Arf-GAP domain and FG repeat-containing protein 1 (AGFG1), Bos taurus

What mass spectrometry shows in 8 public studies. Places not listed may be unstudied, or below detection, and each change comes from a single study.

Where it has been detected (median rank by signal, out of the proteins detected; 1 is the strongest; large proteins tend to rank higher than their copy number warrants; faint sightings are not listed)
  MDBK cells | rank 870 of 3100 (1 study)
  MDBK cells (Bos taurus with Caprine alphaherpesvirus 1) | rank 910 of 3100 (1 study)
  granulosa cells | rank 1100 of 4100 (1 study)
  testis | rank 1700 of 4400 (1 study)
  blastocyst | rank 1400 of 2300 (1 study)
  arcuate nucleus | rank 2000 of 4300 (1 study)
  anterior pituitary | rank 2600 of 3800 (1 study)
  myoblasts | rank 3100 of 4800 (1 study)
  kidney | rank 3500 of 5200 (1 study)